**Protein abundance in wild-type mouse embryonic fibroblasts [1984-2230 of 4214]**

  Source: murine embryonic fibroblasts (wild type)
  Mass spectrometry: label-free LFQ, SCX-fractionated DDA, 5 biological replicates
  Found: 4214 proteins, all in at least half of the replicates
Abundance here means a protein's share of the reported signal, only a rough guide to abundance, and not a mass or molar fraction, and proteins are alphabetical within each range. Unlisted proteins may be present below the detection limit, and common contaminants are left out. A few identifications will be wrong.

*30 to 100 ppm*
Gene,Description
Adpgk,ADP-dependent glucokinase
Adrm1,Proteasomal ubiquitin receptor ADRM1
Ago2,Protein argonaute-2
Akr1e2,"1,5-anhydro-D-fructose reductase"
Alcam,CD166 antigen
Ap1g1,AP-1 complex subunit gamma-1
Apool,MICOS complex subunit Mic27
App,Amyloid-beta precursor protein
Arfgap2,ADP-ribosylation factor GTPase-activating protein 2
Asap1,"Arf-GAP with SH3 domain, ANK repeat and PH domain-containing protein 1"
Atad1,Outer mitochondrial transmembrane helix translocase
Atp13a1,Endoplasmic reticulum transmembrane helix translocase
Atp6ap1,V-type proton ATPase subunit S1
Atp7a,Copper-transporting ATPase 1
Atxn7l3b,Ataxin-7-like protein 3B
Babam1,BRISC and BRCA1-A complex member 1
Babam2,BRISC and BRCA1-A complex member 2
Baz1b,Tyrosine-protein kinase BAZ1B
Bcat2,"Branched-chain-amino-acid aminotransferase, mitochondrial"
Bphl,Serine hydrolase BPHL
Brd3,Bromodomain-containing protein 3
Brk1,Protein BRICK1
Bsg,Basigin
Casp6,Caspase-6
Cbfb,Core-binding factor subunit beta
Cbl,E3 ubiquitin-protein ligase CBL
Cbx1,Chromobox protein homolog 1
Ccdc124,Coiled-coil domain-containing protein 124
Ccdc22,Coiled-coil domain-containing protein 22
Ccz1,Vacuolar fusion protein CCZ1 homolog
Cd2ap,CD2-associated protein
Cd47,Leukocyte surface antigen CD47
Cdc16,Cell division cycle protein 16 homolog
Cdc42bpb,Serine/threonine-protein kinase MRCK beta
Cdh2,Cadherin-2
Cdk5,Cyclin-dependent kinase 5
Celf1,CUGBP Elav-like family member 1
Cep170,Centrosomal protein of 170 kDa
Cers2,Ceramide synthase 2
Champ1,Chromosome alignment-maintaining phosphoprotein 1
Chid1,Chitinase domain-containing protein 1
Cisd2,CDGSH iron-sulfur domain-containing protein 2
Clasp1,CLIP-associating protein 1
Clcc1,Chloride channel CLIC-like protein 1
Clcn5,H(+)/Cl(-) exchange transporter 5
Cltb,Clathrin light chain B
Coasy,Bifunctional coenzyme A synthase
Colec12,Collectin-12
Commd5,COMM domain-containing protein 5
Cpt2,"Carnitine O-palmitoyltransferase 2, mitochondrial"
Crabp2,Cellular retinoic acid-binding protein 2
Csnk2a2,Casein kinase II subunit alpha'
Ctbp2,C-terminal-binding protein 2
Ctsh,Pro-cathepsin H
Cttnbp2nl,CTTNBP2 N-terminal-like protein
Cul3,Cullin-3
Cul4a,Cullin-4A
Cul4b,Cullin-4B
Cwc15,Spliceosome-associated protein CWC15 homolog
Cyp20a1,Cytochrome P450 20A1
Dad1,Dolichyl-diphosphooligosaccharide--protein glycosyltransferase subunit DAD1
Dag1,Dystroglycan 1
Dap3,Small ribosomal subunit protein mS29
Ddx23,Probable ATP-dependent RNA helicase DDX23
Ddx46,Probable ATP-dependent RNA helicase DDX46
Dhrs4,Dehydrogenase/reductase SDR family member 4
Dlgap4,Disks large-associated protein 4
Dpp7,Dipeptidyl peptidase 2
Drap1,Dr1-associated corepressor
Eif2ak2,"Interferon-induced, double-stranded RNA-activated protein kinase"
Eif2b1,Translation initiation factor eIF2B subunit alpha
Eif2b5,Translation initiation factor eIF2B subunit epsilon
Elmo2,Engulfment and cell motility protein 2
Emc1,ER membrane protein complex subunit 1
Emc3,ER membrane protein complex subunit 3
Eml2,Echinoderm microtubule-associated protein-like 2
Fads1,Acyl-CoA (8-3)-desaturase
Fam91a1,Protein FAM91A1
Far1,Fatty acyl-CoA reductase 1
Fat1,FAT atypical cadherin 1
Fbll1,RNA 2'-O-methyltransferase FBLL1
Fez2,Fasciculation and elongation protein zeta-2
Gapvd1,GTPase-activating protein and VPS9 domain-containing protein 1
Get4,Golgi to ER traffic protein 4 homolog
Gid8,Glucose-induced degradation protein 8 homolog
Git2,GIT ArfGAP 2
Gm2a,Ganglioside GM2 activator
Gnl1,Guanine nucleotide-binding protein-like 1
Gnl3,Guanine nucleotide-binding protein-like 3
Golph3,Golgi phosphoprotein 3
Gpc4,Glypican-4
Gpt2,Alanine aminotransferase 2
Gpx1,Glutathione peroxidase 1
Guk1,Guanylate kinase
Gulp1,PTB domain-containing engulfment adapter protein 1
H2-D1/H2-L,"H-2 class I histocompatibility antigen, D-B alpha chain"
Hacd3,Very-long-chain (3R)-3-hydroxyacyl-CoA dehydratase 3
Hars2,"Histidine--tRNA ligase, mitochondrial"
Hcls1,Hematopoietic lineage cell-specific protein
Hdhd2,Haloacid dehalogenase-like hydrolase domain-containing protein 2
Herc4,Probable E3 ubiquitin-protein ligase HERC4
Hibch,"3-hydroxyisobutyryl-CoA hydrolase, mitochondrial"
Hk2,Hexokinase-2
Hook3,Protein Hook homolog 3
Hras,GTPase HRas
Hs2st1,Heparan sulfate 2-O-sulfotransferase 1
Hspa13,Heat shock 70 kDa protein 13
Hspa14,Heat shock 70 kDa protein 14
Huwe1,E3 ubiquitin-protein ligase HUWE1
Iah1,Isoamyl acetate-hydrolyzing esterase 1 homolog
Ier3ip1,Immediate early response 3-interacting protein 1
Igbp1,Immunoglobulin-binding protein 1
Iscu,Iron-sulfur cluster assembly enzyme ISCU
Ist1,IST1 homolog
Itga1,Integrin alpha-1
Itgb3,Integrin beta-3
Itm2c,Integral membrane protein 2C
Kctd12,BTB/POZ domain-containing protein KCTD12
L3hypdh,Trans-L-3-hydroxyproline dehydratase
Lactb,"Serine beta-lactamase-like protein LACTB, mitochondrial"
Lancl1,Glutathione S-transferase LANCL1
Lgals9,Galectin-9
Lgmn,Legumain
Lnpep,Leucyl-cystinyl aminopeptidase
Loxl2,Lysyl oxidase homolog 2
Lss,Lanosterol synthase
Luzp1,Leucine zipper protein 1
Maged2,Melanoma-associated antigen D1
Map2k4,Dual specificity mitogen-activated protein kinase kinase 4
Map3k20,Mitogen-activated protein kinase kinase kinase 20
Mapre3,Microtubule-associated protein RP/EB family member 3
Mcat,"Malonyl-CoA-acyl carrier protein transacylase, mitochondrial"
Mcm3,DNA replication licensing factor MCM3
Mical1,[F-actin]-monooxygenase MICAL1
Mmut,"Methylmalonyl-CoA mutase, mitochondrial"
Mpc2,Mitochondrial pyruvate carrier 2
Mrpl3,Large ribosomal subunit protein uL3m
Mrps25,Small ribosomal subunit protein mS25
Msi2,RNA-binding protein Musashi homolog 2
Mthfr,Methylenetetrahydrofolate reductase (NADPH)
Mxra7,Matrix-remodeling-associated protein 7
Myo1d,Unconventional myosin-Id
Naga,Alpha-N-acetylgalactosaminidase
Naglu,Alpha-N-acetylglucosaminidase
Ncbp1,Nuclear cap-binding protein subunit 1
Ndufaf2,NADH dehydrogenase [ubiquinone] 1 alpha subcomplex assembly factor 2
Ndufs8,"NADH dehydrogenase [ubiquinone] iron-sulfur protein 8, mitochondrial"
Nek9,Serine/threonine-protein kinase Nek9
Nherf2,Na(+)/H(+) exchange regulatory cofactor NHE-RF2
Nid1,Nidogen-1
Nifk,MKI67 FHA domain-interacting nucleolar phosphoprotein
Nipbl,Nipped-B-like protein
Nmes1,Normal mucosa of esophagus-specific gene 1 protein
Nnmt,Nicotinamide N-methyltransferase
Nufip2,FMR1-interacting protein NUFIP2
Numa1,Nuclear mitotic apparatus protein 1
Nup155,Nuclear pore complex protein Nup155
Nup160,Nuclear pore complex protein Nup160
Nup35,Nucleoporin NUP35
Nup88,Nuclear pore complex protein Nup88
Nup98,Nuclear pore complex protein Nup98-Nup96
Nynrin,Protein NYNRIN
Ociad1,OCIA domain-containing protein 1
Oga,Protein O-GlcNAcase
Opa1,"Dynamin-like GTPase OPA1, mitochondrial"
Osgep,tRNA N6-adenosine threonylcarbamoyltransferase
Parp1,Poly [ADP-ribose] polymerase 1
Pcbd2,Pterin-4-alpha-carbinolamine dehydratase 2
Pde12,"2',5'-phosphodiesterase 12"
Pdgfrb,Platelet-derived growth factor receptor beta
Pdhx,"Pyruvate dehydrogenase protein X component, mitochondrial"
Pds5b,Sister chromatid cohesion protein PDS5 homolog B
Pdxk,Pyridoxal kinase
Pfkm,"ATP-dependent 6-phosphofructokinase, muscle type"
Plekho2,Pleckstrin homology domain-containing family O member 2
Plxna1,Plexin-A1
Poldip2,Polymerase delta-interacting protein 2
Polr2m,Polymerase (RNA) II (DNA directed) polypeptide M
Ppa2,"Inorganic pyrophosphatase 2, mitochondrial"
Ppil1,Peptidyl-prolyl cis-trans isomerase-like 1
Ppp5c,Serine/threonine-protein phosphatase 5
Prpf4,U4/U6 small nuclear ribonucleoprotein Prp4
Prpf6,Pre-mRNA-processing factor 6
Psmg1,Proteasome assembly chaperone 1
Ptk2,Focal adhesion kinase 1
Ptrh1,Probable peptidyl-tRNA hydrolase
Pvr,Poliovirus receptor
Rb1cc1,RB1-inducible coiled-coil protein 1
Rbfox2/Rbfox1,RNA binding protein fox-1 homolog 2
Rhot1,Mitochondrial Rho GTPase 1
Rigi,Antiviral innate immune response receptor RIG-I
Rnf40,E3 ubiquitin-protein ligase BRE1B
Rnmt,mRNA cap guanine-N(7) methyltransferase
Rpf2,Ribosome production factor 2 homolog
Rpl7l1,Large ribosomal subunit protein uL30-like 1
Rras,Ras-related protein R-Ras
Sap18,Histone deacetylase complex subunit SAP18
Scyl1,N-terminal kinase-like protein
Sfxn1,Sideroflexin-1
Sh3bgrl2,SH3 domain-binding glutamic acid-rich-like protein 2
Sipa1l3,Signal-induced proliferation-associated 1-like protein 3
Skic8,Superkiller complex protein 8
Slc25a11,Mitochondrial 2-oxoglutarate/malate carrier protein
Slc38a2,Sodium-coupled neutral amino acid symporter 2
Slmap,Sarcolemmal membrane-associated protein
Smc1a,Structural maintenance of chromosomes protein 1A
Snap29,Synaptosomal-associated protein 29
Snrnp40,U5 small nuclear ribonucleoprotein 40 kDa protein
Snrpb2,U2 small nuclear ribonucleoprotein B''
Snx17,Sorting nexin-17
Sorcs2,VPS10 domain-containing receptor SorCS2
Spats2l,SPATS2-like protein
Specc1l,Cytospin-A
Spg21,Maspardin
Sppl2a,Signal peptide peptidase-like 2A
Srp9,Signal recognition particle 9 kDa protein
Stim1,Stromal interaction molecule 1
Ston1,Stonin-1
Stt3a,Dolichyl-diphosphooligosaccharide--protein glycosyltransferase subunit STT3A
Swi5,DNA repair protein SWI5 homolog
Syne2,Nesprin-2
Tbc1d9b,TBC1 domain family member 9B
Thoc1,THO complex subunit 1
Thoc2,THO complex subunit 2
Tln2,Talin-2
Tm9sf4,Transmembrane 9 superfamily member 4
Tmem165,Putative divalent cation/proton antiporter TMEM165
Tom1l2,TOM1-like protein 2
Ttc1,Tetratricopeptide repeat protein 1
Tubg1/Tubg2,Tubulin gamma-1 chain
Ublcp1,Ubiquitin-like domain-containing CTD phosphatase 1
Ubxn4,UBX domain-containing protein 4
Uqcc2,Ubiquinol-cytochrome c reductase complex assembly factor 2
Urod,Uroporphyrinogen decarboxylase
Usp15,Ubiquitin carboxyl-terminal hydrolase 15
Usp4,Ubiquitin carboxyl-terminal hydrolase 4
Utp18,U3 small nucleolar RNA-associated protein 18 homolog
Vcam1,Vascular cell adhesion protein 1
Vps26b,Vacuolar protein sorting-associated protein 26B
Vps28,Vacuolar protein sorting-associated protein 28 homolog
Vti1b,Vesicle transport through interaction with t-SNAREs homolog 1B
Wwc2,Protein WWC2
Xrn2,5'-3' exoribonuclease 2
Zmpste24,CAAX prenyl protease 1 homolog
Znf326,DBIRD complex subunit ZNF326
Znf706,Zinc finger protein 706
Zranb2,Zinc finger Ran-binding domain-containing protein 2